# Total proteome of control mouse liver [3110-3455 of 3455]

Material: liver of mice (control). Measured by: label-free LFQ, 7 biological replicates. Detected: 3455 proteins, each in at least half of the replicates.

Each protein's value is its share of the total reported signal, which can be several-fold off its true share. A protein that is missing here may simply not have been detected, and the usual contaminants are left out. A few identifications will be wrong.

3110. Afm (Afamin): 2.8 ppm
3111. Hamp/Hamp2 (Hepcidin): 2.8 ppm
3112. Hmgb3 (High mobility group protein B3): 2.8 ppm
3113. Slco1a6 (Solute carrier organic anion transporter family member 1A6): 2.8 ppm, detected in 4 of 7
3114. Ptgr1 (Prostaglandin reductase 1): 2.8 ppm
3115. Pcnp (PEST proteolytic signal-containing nuclear protein): 2.7 ppm
3116. Mvb12a (Multivesicular body subunit 12A): 2.7 ppm
3117. Nt5c2 (Cytosolic purine 5'-nucleotidase): 2.7 ppm
3118. Saa4 (Serum amyloid A-4 protein): 2.7 ppm
3119. Gak (Cyclin-G-associated kinase): 2.7 ppm, detected in 6 of 7
3120. Tsr2 (Pre-rRNA-processing protein TSR2 homolog): 2.7 ppm
3121. Polr2b (DNA-directed RNA polymerase II subunit RPB2): 2.7 ppm, detected in 6 of 7
3122. Col6a1 (Collagen alpha-1(VI) chain): 2.7 ppm, detected in 5 of 7
3123. Ears2 (Nondiscriminating glutamyl-tRNA synthetase EARS2, mitochondrial): 2.7 ppm
3124. Trabd (TraB domain-containing protein): 2.7 ppm, detected in 5 of 7
3125. Skic2 (Superkiller complex protein 2): 2.7 ppm
3126. Fxr2 (RNA-binding protein FXR2): 2.7 ppm
3127. Oasl1 (2'-5'-oligoadenylate synthase-like protein 1): 2.7 ppm, detected in 5 of 7
3128. Nubp1 (Cytosolic Fe-S cluster assembly factor NUBP1): 2.7 ppm, detected in 6 of 7
3129. Gsk3b (Glycogen synthase kinase-3 beta): 2.7 ppm, detected in 6 of 7
3130. Sirt3 (NAD-dependent protein deacetylase sirtuin-3): 2.7 ppm
3131. Rap2c (Ras-related protein Rap-2c): 2.6 ppm
3132. Elp1 (Elongator complex protein 1): 2.6 ppm, detected in 5 of 7
3133. Clptm1l (Lipid scramblase CLPTM1L): 2.6 ppm
3134. Sltm (SAFB-like transcription modulator): 2.6 ppm
3135. Rbmx (RNA-binding motif protein, X chromosome): 2.6 ppm
3136. Kctd12 (BTB/POZ domain-containing protein KCTD12): 2.6 ppm, detected in 6 of 7
3137. Myh1 (Myosin, heavy polypeptide 1, skeletal muscle, adult): 2.6 ppm
3138. Ddx42 (ATP-dependent RNA helicase DDX42): 2.6 ppm
3139. Faf1 (FAS-associated factor 1): 2.6 ppm, detected in 5 of 7
3140. Pml (Protein PML): 2.6 ppm, detected in 6 of 7
3141. Gyg1 (Glycogenin-1): 2.6 ppm, detected in 6 of 7
3142. Grb7 (Growth factor receptor-bound protein 7): 2.6 ppm
3143. Csk (Tyrosine-protein kinase CSK): 2.6 ppm
3144. Vbp1 (Prefoldin subunit 3): 2.6 ppm
3145. Gbp6 (Guanylate-binding protein 6): 2.6 ppm, detected in 6 of 7
3146. Galk2 (N-acetylgalactosamine kinase): 2.6 ppm
3147. Hccs (Holocytochrome c-type synthase): 2.6 ppm
3148. Rbm26 (RNA-binding protein 26): 2.6 ppm, detected in 6 of 7
3149. Tmlhe (Trimethyllysine dioxygenase, mitochondrial): 2.5 ppm, detected in 6 of 7
3150. Slc25a4 (ADP/ATP translocase 1): 2.5 ppm
3151. Prpf6 (Pre-mRNA-processing factor 6): 2.5 ppm
3152. Nfxl1 (Nuclear transcription factor, X-box binding-like 1): 2.5 ppm
3153. Vwf (von Willebrand factor): 2.5 ppm
3154. Ppfibp2 (Liprin-beta-2): 2.5 ppm
3155. Eif2ak2 (Interferon-induced, double-stranded RNA-activated protein kinase): 2.5 ppm
3156. Clec3b (Tetranectin): 2.5 ppm
3157. Ncstn (Nicastrin): 2.5 ppm
3158. Ppfia1 (Ppfia1 protein): 2.5 ppm, detected in 6 of 7
3159. Hax1 (HCLS1-associated protein X-1): 2.5 ppm
3160. Akt2 (RAC-beta serine/threonine-protein kinase): 2.5 ppm
3161. Smarca5/Smarca1 (SWI/SNF-related matrix-associated actin-dependent regulator of chromatin subfamily A member 5): 2.5 ppm
3162. Nup35 (Nucleoporin NUP35): 2.5 ppm
3163. Lipt1 (Lipoyl amidotransferase LIPT1, mitochondrial): 2.5 ppm, detected in 6 of 7
3164. Gtf2f2 (General transcription factor IIF subunit 2): 2.5 ppm
3165. Rpusd3 (Mitochondrial mRNA pseudouridine synthase Rpusd3): 2.4 ppm, detected in 6 of 7
3166. Gbp2 (Guanylate-binding protein 2): 2.4 ppm, detected in 6 of 7
3167. Pigs (GPI-anchor transamidase component PIGS): 2.4 ppm, detected in 6 of 7
3168. Wdr77 (Methylosome protein WDR77): 2.4 ppm, detected in 6 of 7
3169. Nck1 (SH2/SH3 adapter protein Nck1): 2.4 ppm
3170. Oard1 (ADP-ribose glycohydrolase OARD1): 2.4 ppm
3171. Scyl2 (SCY1-like protein 2): 2.4 ppm
3172. Isca2 (Iron-sulfur cluster assembly 2 homolog, mitochondrial): 2.4 ppm, detected in 6 of 7
3173. Pi4k2a (Phosphatidylinositol 4-kinase type 2-alpha): 2.4 ppm, detected in 5 of 7
3174. Stat2 (Signal transducer and activator of transcription 2): 2.4 ppm
3175. Lipe (Hormone-sensitive lipase): 2.4 ppm
3176. Tmem176b (Transmembrane protein 176B): 2.4 ppm
3177. Cog5 (Conserved oligomeric Golgi complex subunit 5): 2.4 ppm
3178. Tns3 (Tensin-3): 2.4 ppm, detected in 4 of 7
3179. Hexim1 (Protein HEXIM1): 2.4 ppm
3180. Mapre2 (Microtubule-associated protein RP/EB family member 2): 2.3 ppm
3181. Agk (Acylglycerol kinase, mitochondrial): 2.3 ppm, detected in 6 of 7
3182. Mtor (Serine/threonine-protein kinase mTOR): 2.3 ppm
3183. Ppp2r1b (Serine/threonine-protein phosphatase 2A 65 kDa regulatory subunit A beta isoform): 2.3 ppm
3184. Arhgef10l (Rho guanine nucleotide exchange factor 10-like protein): 2.3 ppm
3185. Emd (Emerin): 2.3 ppm, detected in 6 of 7
3186. Ptprd (Receptor-type tyrosine-protein phosphatase delta): 2.3 ppm
3187. Vps18 (Vacuolar protein sorting-associated protein 18 homolog): 2.3 ppm
3188. Ckap4 (Cytoskeleton-associated protein 4): 2.3 ppm, detected in 6 of 7
3189. Carm1 (Histone-arginine methyltransferase CARM1): 2.3 ppm, detected in 5 of 7
3190. St3gal4 (CMP-N-acetylneuraminate-beta-galactosamide-alpha-2,3-sialyltransferase 4): 2.3 ppm, detected in 6 of 7
3191. Aftph (Aftiphilin): 2.3 ppm
3192. Esrp2 (Epithelial splicing regulatory protein 2): 2.3 ppm
3193. Mrpl19 (Large ribosomal subunit protein bL19m): 2.3 ppm
3194. Gnaq (Guanine nucleotide-binding protein G(q) subunit alpha): 2.3 ppm
3195. Araf (Serine/threonine-protein kinase A-Raf): 2.2 ppm
3196. Dhrs3 (Short-chain dehydrogenase/reductase 3): 2.2 ppm, detected in 6 of 7
3197. Ivns1abp (Influenza virus NS1A-binding protein homolog): 2.2 ppm
3198. Itgb2 (Integrin beta-2): 2.2 ppm
3199. Selenos (Selenoprotein S): 2.2 ppm, detected in 5 of 7
3200. Ubxn7 (UBX domain-containing protein 7): 2.2 ppm, detected in 6 of 7
3201. Cadm1 (Cell adhesion molecule 1): 2.2 ppm, detected in 5 of 7
3202. Slc33a1 (Acetyl-coenzyme A transporter 1): 2.2 ppm
3203. Mboat7 (Membrane-bound acylglycerophosphatidylinositol O-acyltransferase MBOAT7): 2.2 ppm
3204. Tubg2/Tubg1 (Tubulin gamma-2 chain): 2.2 ppm, detected in 6 of 7
3205. Tapt1 (Transmembrane anterior posterior transformation protein 1): 2.2 ppm, detected in 6 of 7
3206. Casp6 (Caspase-6): 2.2 ppm
3207. Nbas (Neuroblastoma amplified sequence): 2.2 ppm
3208. Rnmt (mRNA cap guanine-N(7) methyltransferase): 2.2 ppm
3209. Fam210b (Protein FAM210B, mitochondrial): 2.2 ppm, detected in 6 of 7
3210. Uba6 (Ubiquitin-like modifier-activating enzyme 6): 2.2 ppm, detected in 5 of 7
3211. Ythdf2 (YTH domain-containing family protein 2): 2.2 ppm, detected in 5 of 7
3212. 1810009N02Rik (Uncharacterized protein): 2.2 ppm, detected in 6 of 7
3213. Cul5 (Cullin-5): 2.2 ppm, detected in 6 of 7
3214. Mrps15 (Small ribosomal subunit protein uS15m): 2.2 ppm
3215. Tfrc (Transferrin receptor protein 1): 2.2 ppm, detected in 5 of 7
3216. Ddah2 (Putative hydrolase DDAH2): 2.1 ppm, detected in 6 of 7
3217. Ppp4r2 (Serine/threonine-protein phosphatase 4 regulatory subunit 2): 2.1 ppm, detected in 5 of 7
3218. Ubap2 (Ubiquitin-associated protein 2): 2.1 ppm
3219. Fbxo22 (F-box only protein 22): 2.1 ppm
3220. Yif1b (Protein YIF1B): 2.1 ppm, detected in 6 of 7
3221. Itga2b (Integrin alpha-IIb): 2.1 ppm, detected in 6 of 7
3222. Uba3 (NEDD8-activating enzyme E1 catalytic subunit): 2.1 ppm
3223. Actr10 (Actin-related protein 10): 2.1 ppm, detected in 5 of 7
3224. Zzef1 (Zinc finger ZZ-type and EF-hand domain-containing protein 1): 2.1 ppm
3225. Hexa (Beta-hexosaminidase subunit alpha): 2.1 ppm, detected in 5 of 7
3226. Tex2 (Testis-expressed protein 2): 2.1 ppm
3227. Pex7 (Peroxisomal targeting signal 2 receptor): 2.1 ppm, detected in 6 of 7
3228. Igkv5-39 (Immunoglobulin kappa variable 5-39): 2.1 ppm
3229. Prmt1 (Protein arginine N-methyltransferase 1): 2.1 ppm
3230. Rxrg/Rxra (Retinoic acid receptor RXR-gamma): 2.1 ppm
3231. Cyp20a1 (Cytochrome P450 20A1): 2.1 ppm
3232. Arl8a (ADP-ribosylation factor-like protein 8A): 2.1 ppm
3233. Shc1 (SHC-transforming protein 1): 2.1 ppm
3234. Zfr (Zinc finger RNA-binding protein): 2.1 ppm, detected in 6 of 7
3235. Poldip3 (Polymerase delta-interacting protein 3): 2 ppm
3236. Strn4 (Striatin-4): 2 ppm
3237. Ikbkg (NF-kappa-B essential modulator): 2 ppm, detected in 6 of 7
3238. Luc7l (Putative RNA-binding protein Luc7-like 1): 2 ppm
3239. Triobp (TRIO and F-actin-binding protein): 2 ppm, detected in 5 of 7
3240. Rusf1 (RUS family member 1): 2 ppm, detected in 6 of 7
3241. Tap2 (Antigen peptide transporter 2): 2 ppm, detected in 5 of 7
3242. 2010315B03Rik (Zinc finger protein 2): 2 ppm
3243. Abi1 (Abl interactor 1): 2 ppm
3244. Acp2 (Lysosomal acid phosphatase): 2 ppm, detected in 6 of 7
3245. Tmem167a (Protein kish-A): 2 ppm
3246. Hpcal1 (Hippocalcin-like protein 1): 2 ppm
3247. Dnajc2 (DnaJ homolog subfamily C member 2): 2 ppm
3248. Kank2 (KN motif and ankyrin repeat domain-containing protein 2): 2 ppm, detected in 4 of 7
3249. Washc4 (WASH complex subunit 4): 2 ppm
3250. Gpcpd1 (Glycerophosphocholine phosphodiesterase GPCPD1): 2 ppm, detected in 5 of 7
3251. Tmtc3 (Protein O-mannosyl-transferase TMTC3): 1.9 ppm, detected in 6 of 7
3252. Serpinb9 (Leukocyte elastase inhibitor): 1.9 ppm, detected in 6 of 7
3253. Scyl1 (N-terminal kinase-like protein): 1.9 ppm, detected in 5 of 7
3254. Stk25/Stk24/Stk26 (Serine/threonine-protein kinase 25): 1.9 ppm
3255. Cemip2 (Cell surface hyaluronidase): 1.9 ppm
3256. A1bg (Alpha-1B-glycoprotein): 1.9 ppm, detected in 4 of 7
3257. Bccip (BRCA2 and CDKN1A-interacting protein): 1.9 ppm, detected in 5 of 7
3258. Pdk1 ([Pyruvate dehydrogenase (acetyl-transferring)] kinase isozyme 1, mitochondrial): 1.9 ppm
3259. Lyar (Cell growth-regulating nucleolar protein): 1.9 ppm, detected in 6 of 7
3260. Mink1 (Misshapen-like kinase 1): 1.9 ppm, detected in 6 of 7
3261. Asns (Asparagine synthetase [glutamine-hydrolyzing]): 1.9 ppm, detected in 4 of 7
3262. Trim56 (E3 ubiquitin-protein ligase TRIM56): 1.9 ppm, detected in 6 of 7
3263. Retreg3 (Reticulophagy regulator 3): 1.9 ppm, detected in 6 of 7
3264. Map7d1 (MAP7 domain-containing protein 1): 1.9 ppm
3265. Rad21 (Double-strand-break repair protein rad21 homolog): 1.9 ppm, detected in 5 of 7
3266. Znf326 (DBIRD complex subunit ZNF326): 1.9 ppm, detected in 5 of 7
3267. Nagk (N-acetyl-D-glucosamine kinase): 1.9 ppm
3268. Sh3glb2 (Endophilin-B2): 1.9 ppm
3269. Ppp1r10 (Serine/threonine-protein phosphatase 1 regulatory subunit 10): 1.9 ppm
3270. Zfyve21 (Zinc finger FYVE domain-containing protein 21): 1.9 ppm, detected in 6 of 7
3271. Cpsf1 (Cleavage and polyadenylation specificity factor subunit 1): 1.9 ppm
3272. Cebpb (CCAAT/enhancer-binding protein beta): 1.9 ppm
3273. Lemd3 (Inner nuclear membrane protein Man1): 1.8 ppm, detected in 6 of 7
3274. Timmdc1 (Complex I assembly factor TIMMDC1, mitochondrial): 1.8 ppm
3275. Mrps24 (Small ribosomal subunit protein uS3m): 1.8 ppm, detected in 4 of 7
3276. Cog7 (Conserved oligomeric Golgi complex subunit 7): 1.8 ppm
3277. C1rb/C1ra (Complement C1r-B subcomponent): 1.8 ppm
3278. Fam83h (Protein FAM83H): 1.8 ppm, detected in 6 of 7
3279. Errfi1 (ERBB receptor feedback inhibitor 1): 1.8 ppm
3280. Rnf14 (E3 ubiquitin-protein ligase RNF14): 1.8 ppm, detected in 6 of 7
3281. Plcg1 (1-phosphatidylinositol 4,5-bisphosphate phosphodiesterase gamma-1): 1.8 ppm
3282. Slc7a6os (Probable RNA polymerase II nuclear localization protein SLC7A6OS): 1.8 ppm
3283. Itch (E3 ubiquitin-protein ligase Itchy): 1.8 ppm
3284. Parp3 (Protein mono-ADP-ribosyltransferase PARP3): 1.8 ppm, detected in 5 of 7
3285. Ltf (Lactotransferrin): 1.8 ppm, detected in 5 of 7
3286. Pafah1b3 (Platelet-activating factor acetylhydrolase IB subunit alpha1): 1.8 ppm, detected in 6 of 7
3287. Poglut3 (Protein O-glucosyltransferase 3): 1.8 ppm, detected in 6 of 7
3288. Ccz1 (Vacuolar fusion protein CCZ1 homolog): 1.8 ppm, detected in 4 of 7
3289. Pdcd2 (Programmed cell death protein 2): 1.8 ppm, detected in 6 of 7
3290. Mapkapk2 (MAP kinase-activated protein kinase 2): 1.8 ppm, detected in 5 of 7
3291. Supt5h (Transcription elongation factor SPT5): 1.8 ppm, detected in 4 of 7
3292. P4ha1 (Prolyl 4-hydroxylase subunit alpha-1): 1.8 ppm, detected in 5 of 7
3293. Ebpl (Emopamil-binding protein-like): 1.8 ppm
3294. Zdhhc5 (Palmitoyltransferase ZDHHC5): 1.8 ppm, detected in 6 of 7
3295. Gga1 (ADP-ribosylation factor-binding protein GGA1): 1.8 ppm, detected in 4 of 7
3296. Parp1 (Poly [ADP-ribose] polymerase 1): 1.7 ppm, detected in 6 of 7
3297. Skap2 (Src kinase-associated phosphoprotein 2): 1.7 ppm
3298. Pde12 (2',5'-phosphodiesterase 12): 1.7 ppm, detected in 5 of 7
3299. Bsdc1 (BSD domain-containing protein 1): 1.7 ppm, detected in 5 of 7
3300. Yes1 (Tyrosine-protein kinase Yes): 1.7 ppm, detected in 6 of 7
3301. Ube2j1 (Ubiquitin-conjugating enzyme E2 J1): 1.7 ppm
3302. Prpf31 (U4/U6 small nuclear ribonucleoprotein Prp31): 1.7 ppm, detected in 6 of 7
3303. Hook1 (Protein Hook homolog 1): 1.7 ppm, detected in 4 of 7
3304. Skt (Sickle tail protein): 1.7 ppm, detected in 5 of 7
3305. Trappc5 (Trafficking protein particle complex subunit 5): 1.7 ppm
3306. Exoc4 (Exocyst complex component 4): 1.7 ppm
3307. Ube2f (NEDD8-conjugating enzyme UBE2F): 1.7 ppm, detected in 5 of 7
3308. Tra2a (Transformer-2 protein homolog alpha): 1.7 ppm, detected in 5 of 7
3309. Parp4 (Protein mono-ADP-ribosyltransferase PARP4): 1.7 ppm, detected in 5 of 7
3310. Klkb1 (Plasma kallikrein): 1.7 ppm
3311. Dnajc13 (DnaJ heat shock protein family (Hsp40) member C13): 1.7 ppm, detected in 5 of 7
3312. Prp4k (Serine/threonine-protein kinase PRP4 homolog): 1.7 ppm, detected in 6 of 7
3313. Adap2 (Arf-GAP with dual PH domain-containing protein 2): 1.7 ppm
3314. Smap2 (Stromal membrane-associated protein 2): 1.7 ppm
3315. Gatm (Glycine amidinotransferase, mitochondrial): 1.7 ppm, detected in 5 of 7
3316. Wdr26 (WD repeat-containing protein 26): 1.7 ppm, detected in 4 of 7
3317. Rhoc (Rho-related GTP-binding protein RhoC): 1.6 ppm, detected in 5 of 7
3318. Fam210a (Protein FAM210A): 1.6 ppm, detected in 6 of 7
3319. Abca8b (ABC-type organic anion transporter ABCA8B): 1.6 ppm, detected in 6 of 7
3320. Skic3 (Superkiller complex protein 3): 1.6 ppm, detected in 5 of 7
3321. Cdk6 (Cyclin-dependent kinase 6): 1.6 ppm, detected in 5 of 7
3322. Kank1 (KN motif and ankyrin repeat domains 1): 1.6 ppm
3323. Nt5e (5'-nucleotidase): 1.6 ppm, detected in 5 of 7
3324. Ccny (Cyclin-Y): 1.6 ppm
3325. Comtd1 (Catechol O-methyltransferase domain-containing protein 1): 1.6 ppm, detected in 6 of 7
3326. Heatr3 (HEAT repeat-containing protein 3): 1.6 ppm
3327. Pfdn1 (Prefoldin subunit 1): 1.5 ppm, detected in 4 of 7
3328. Gtpbp6 (Putative GTP-binding protein 6): 1.5 ppm
3329. Gprin3 (G protein-regulated inducer of neurite outgrowth 3): 1.5 ppm, detected in 6 of 7
3330. Pfkm (ATP-dependent 6-phosphofructokinase, muscle type): 1.5 ppm, detected in 5 of 7
3331. Rab17 (Ras-related protein Rab-17): 1.5 ppm, detected in 6 of 7
3332. Pnkd (Probable thioesterase PNKD): 1.5 ppm, detected in 5 of 7
3333. Ilkap (Integrin-linked kinase-associated serine/threonine phosphatase 2C): 1.5 ppm, detected in 5 of 7
3334. Hnrnph3 (Heterogeneous nuclear ribonucleoprotein H3): 1.5 ppm, detected in 6 of 7
3335. Adcy4 (Adenylate cyclase type 4): 1.5 ppm, detected in 5 of 7
3336. Armt1 (Damage-control phosphatase ARMT1): 1.5 ppm, detected in 4 of 7
3337. Ptpn23 (Tyrosine-protein phosphatase non-receptor type 23): 1.5 ppm
3338. B4galt1 (Beta-1,4-galactosyltransferase 1): 1.5 ppm, detected in 4 of 7
3339. Sart3 (Spliceosome associated factor 3, U4/U6 recycling protein): 1.5 ppm, detected in 5 of 7
3340. Washc1 (WASH complex subunit 1): 1.5 ppm, detected in 6 of 7
3341. Nr3c1 (Glucocorticoid receptor): 1.5 ppm, detected in 5 of 7
3342. Exosc5 (Exosome complex component RRP46): 1.5 ppm, detected in 4 of 7
3343. Armc10 (Armadillo repeat-containing protein 10): 1.5 ppm, detected in 5 of 7
3344. Nmnat3 (Nicotinamide/nicotinic acid mononucleotide adenylyltransferase 3): 1.4 ppm, detected in 5 of 7
3345. Thop1 (Thimet oligopeptidase): 1.4 ppm, detected in 5 of 7
3346. Ank3 (Ankyrin-3): 1.4 ppm, detected in 6 of 7
3347. Mrps26 (Small ribosomal subunit protein mS26): 1.4 ppm, detected in 6 of 7
3348. Pwp1 (Periodic tryptophan protein 1 homolog): 1.4 ppm, detected in 5 of 7
3349. Slc2a9 (Solute carrier family 2, facilitated glucose transporter member 9): 1.4 ppm
3350. Tcirg1 (V-type proton ATPase subunit a): 1.4 ppm, detected in 5 of 7
3351. Lrrfip2 (Leucine-rich repeat flightless-interacting protein 2): 1.4 ppm, detected in 5 of 7
3352. Pea15 (Astrocytic phosphoprotein PEA-15): 1.4 ppm, detected in 6 of 7
3353. Stab1 (Stabilin-1): 1.4 ppm, detected in 6 of 7
3354. Tgfbi (Transforming growth factor-beta-induced protein ig-h3): 1.4 ppm, detected in 5 of 7
3355. Tmed1 (Transmembrane emp24 domain-containing protein 1): 1.4 ppm, detected in 6 of 7
3356. Vps45 (Vacuolar protein sorting-associated protein 45): 1.4 ppm, detected in 5 of 7
3357. Pgap1 (GPI inositol-deacylase): 1.4 ppm, detected in 6 of 7
3358. Pik3c2a (Phosphatidylinositol 4-phosphate 3-kinase C2 domain-containing subunit alpha): 1.4 ppm, detected in 4 of 7
3359. Psmg2 (Proteasome assembly chaperone 2): 1.4 ppm
3360. Pygm (Glycogen phosphorylase, muscle form): 1.4 ppm
3361. Fmr1 (Fragile X messenger ribonucleoprotein 1): 1.3 ppm
3362. Akap9 (A-kinase anchor protein 9): 1.3 ppm, detected in 6 of 7
3363. Abhd5 (1-acylglycerol-3-phosphate O-acyltransferase ABHD5): 1.3 ppm, detected in 6 of 7
3364. Nup210 (Nuclear pore membrane glycoprotein 210): 1.3 ppm, detected in 6 of 7
3365. Ampd2 (AMP deaminase 2): 1.3 ppm, detected in 5 of 7
3366. Ssu72 (RNA polymerase II subunit A C-terminal domain phosphatase SSU72): 1.3 ppm, detected in 6 of 7
3367. S100a10 (Protein S100-A10): 1.3 ppm, detected in 5 of 7
3368. Ncoa5 (Nuclear receptor coactivator 5): 1.3 ppm
3369. Ptprc (Receptor-type tyrosine-protein phosphatase C): 1.3 ppm, detected in 4 of 7
3370. Ddx18 (ATP-dependent RNA helicase DDX18): 1.3 ppm
3371. Unc45a (Protein unc-45 homolog A): 1.3 ppm
3372. Slco1a4 (Solute carrier organic anion transporter family member 1A4): 1.3 ppm, detected in 4 of 7
3373. Mettl27 (Methyltransferase like 27): 1.3 ppm, detected in 5 of 7
3374. Cybc1 (Cytochrome b-245 chaperone 1): 1.2 ppm, detected in 6 of 7
3375. Amdhd2 (N-acetylglucosamine-6-phosphate deacetylase): 1.2 ppm, detected in 5 of 7
3376. Aifm2 (Ferroptosis suppressor protein 1): 1.2 ppm, detected in 5 of 7
3377. Cpb2 (Carboxypeptidase B2): 1.2 ppm
3378. Farp2 (FERM, ARHGEF and pleckstrin domain-containing protein 2): 1.2 ppm, detected in 6 of 7
3379. Trip4 (Activating signal cointegrator 1): 1.2 ppm, detected in 4 of 7
3380. Banf1 (Barrier-to-autointegration factor): 1.2 ppm, detected in 4 of 7
3381. Rps4l (40S ribosomal protein S4): 1.2 ppm
3382. Sdr39u1 (Epimerase family protein SDR39U1): 1.2 ppm, detected in 4 of 7
3383. Mrpl44 (Large ribosomal subunit protein mL44): 1.2 ppm, detected in 4 of 7
3384. Col6a2 (Collagen alpha-2(VI) chain): 1.2 ppm, detected in 6 of 7
3385. Ppp1r21 (Protein phosphatase 1 regulatory subunit 21): 1.2 ppm, detected in 4 of 7
3386. Erlec1 (Endoplasmic reticulum lectin 1): 1.2 ppm, detected in 5 of 7
3387. Camp (Cathelicidin antimicrobial peptide): 1.2 ppm, detected in 4 of 7
3388. Abhd15 (Protein ABHD15): 1.2 ppm
3389. Fam91a1 (Protein FAM91A1): 1.2 ppm, detected in 4 of 7
3390. Nt5dc1 (5'-nucleotidase domain-containing protein 1): 1.2 ppm, detected in 6 of 7
3391. Pmfbp1 (Polyamine-modulated factor 1-binding protein 1): 1.2 ppm, detected in 4 of 7
3392. Mon2 (Protein MON2 homolog): 1.2 ppm
3393. Rdh13 (Retinol dehydrogenase 13): 1.1 ppm, detected in 5 of 7
3394. Wapl (Wings apart-like protein homolog): 1.1 ppm, detected in 4 of 7
3395. Sntb2 (Beta-2-syntrophin): 1.1 ppm, detected in 6 of 7
3396. Wdr13 (WD repeat-containing protein 13): 1.1 ppm
3397. Smyd5 (Protein-lysine N-trimethyltransferase SMYD5): 1.1 ppm, detected in 6 of 7
3398. Erbin (Erbin): 1.1 ppm, detected in 6 of 7
3399. Hspa14 (Heat shock 70 kDa protein 14): 1.1 ppm, detected in 5 of 7
3400. Arhgap35 (Rho GTPase-activating protein 35): 1.1 ppm, detected in 5 of 7
3401. Zbp1 (Z-DNA-binding protein 1): 1.1 ppm, detected in 4 of 7
3402. Nostrin (Nostrin): 1.1 ppm, detected in 5 of 7
3403. Sart1 (U4/U6.U5 tri-snRNP-associated protein 1): 1.1 ppm, detected in 6 of 7
3404. Dnajc1 (DnaJ homolog subfamily C member 1): 1.1 ppm, detected in 5 of 7
3405. Rpap3 (RNA polymerase II-associated protein 3): 1.1 ppm, detected in 6 of 7
3406. Bdh2 (Dehydrogenase/reductase SDR family member 6): 1.1 ppm
3407. Slc17a3: 1 ppm, detected in 4 of 7
3408. Vma22 (Vacuolar ATPase assembly protein VMA22): 1 ppm, detected in 4 of 7
3409. Cog2 (Conserved oligomeric Golgi complex subunit 2): 1 ppm, detected in 6 of 7
3410. Cdc73 (Parafibromin): 1 ppm
3411. Son (Protein SON): 1 ppm, detected in 5 of 7
3412. Trmt10c (tRNA methyltransferase 10 homolog C): 1 ppm, detected in 4 of 7
3413. Coq8b (Atypical kinase COQ8B, mitochondrial): 0.98 ppm
3414. Atp6v1d (V-type proton ATPase subunit D): 0.98 ppm, detected in 5 of 7
3415. Ncbp1 (Nuclear cap-binding protein subunit 1): 0.97 ppm, detected in 6 of 7
3416. Chm (Rab proteins geranylgeranyltransferase component A 1): 0.97 ppm, detected in 4 of 7
3417. Gid8 (Glucose-induced degradation protein 8 homolog): 0.96 ppm, detected in 4 of 7
3418. Cdk4 (Cyclin-dependent kinase 4): 0.95 ppm, detected in 4 of 7
3419. Arvcf (Splicing regulator ARVCF): 0.94 ppm, detected in 6 of 7
3420. Plekha5 (Plekha5 protein): 0.94 ppm, detected in 4 of 7
3421. Agps (Alkyldihydroxyacetonephosphate synthase, peroxisomal): 0.92 ppm, detected in 5 of 7
3422. Cdc123 (Translation initiation factor eIF2 assembly protein): 0.91 ppm, detected in 5 of 7
3423. Rock2 (Rho-associated protein kinase 2): 0.9 ppm, detected in 4 of 7
3424. Hk1 (Hexokinase-1): 0.9 ppm, detected in 5 of 7
3425. Chmp7 (Charged multivesicular body protein 7): 0.89 ppm, detected in 5 of 7
3426. Ptpn1 (Tyrosine-protein phosphatase non-receptor type 1): 0.88 ppm, detected in 5 of 7
3427. Heatr5b (HEAT repeat-containing protein 5B): 0.87 ppm, detected in 5 of 7
3428. Atp2a1 (Sarcoplasmic/endoplasmic reticulum calcium ATPase 1): 0.86 ppm
3429. Mcrip2 (MAPK regulated corepressor interacting protein 2): 0.86 ppm, detected in 4 of 7
3430. Ahsa2 (Activator of 90 kDa heat shock protein ATPase homolog 2): 0.85 ppm, detected in 4 of 7
3431. Ndst1 (Bifunctional heparan sulfate N-deacetylase/N-sulfotransferase 1): 0.84 ppm, detected in 5 of 7
3432. Oga (Protein O-GlcNAcase): 0.84 ppm, detected in 4 of 7
3433. Snw1 (SNW domain-containing protein 1): 0.83 ppm
3434. Xpo5 (Exportin-5): 0.81 ppm, detected in 4 of 7
3435. Clasp2 (CLIP-associating protein 2): 0.81 ppm
3436. Nop2 (28S rRNA (cytosine-C(5))-methyltransferase): 0.79 ppm, detected in 6 of 7
3437. Kiaa1671 (Uncharacterized protein KIAA1671): 0.79 ppm, detected in 4 of 7
3438. Lars2 (Probable leucine--tRNA ligase, mitochondrial): 0.77 ppm, detected in 4 of 7
3439. Hmgn1 (Non-histone chromosomal protein HMG-14): 0.76 ppm, detected in 4 of 7
3440. Slc22a7 (Solute carrier family 22 member 7): 0.74 ppm, detected in 6 of 7
3441. Man2c1 (Alpha-mannosidase 2C1): 0.73 ppm, detected in 4 of 7
3442. Ifrd2 (Interferon-related developmental regulator 2): 0.72 ppm
3443. Rell1 (RELT-like protein 1): 0.71 ppm, detected in 4 of 7
3444. Ctbp1 (C-terminal-binding protein 1): 0.71 ppm, detected in 4 of 7
3445. Thoc2 (THO complex subunit 2): 0.7 ppm, detected in 4 of 7
3446. Akap8 (A-kinase anchor protein 8): 0.7 ppm, detected in 5 of 7
3447. Cul4b (Cullin-4B): 0.69 ppm, detected in 5 of 7
3448. Dhrsx (Polyprenol dehydrogenase): 0.69 ppm, detected in 5 of 7
3449. Fndc3b (Fibronectin type III domain-containing protein 3B): 0.68 ppm, detected in 4 of 7
3450. Parp14 (Protein mono-ADP-ribosyltransferase PARP14): 0.61 ppm, detected in 4 of 7
3451. Qrsl1 (Glutamyl-tRNA(Gln) amidotransferase subunit A, mitochondrial): 0.55 ppm, detected in 4 of 7
3452. Cyp3a44 (Cytochrome P450 3A): 0.49 ppm, detected in 6 of 7
3453. Q91WE4 (UPF0729 protein C18orf32 homolog): 0.46 ppm
3454. Rabgap1 (Rab GTPase-activating protein 1): 0.45 ppm, detected in 4 of 7
3455. Usp30 (Ubiquitin carboxyl-terminal hydrolase 30): 0.44 ppm, detected in 4 of 7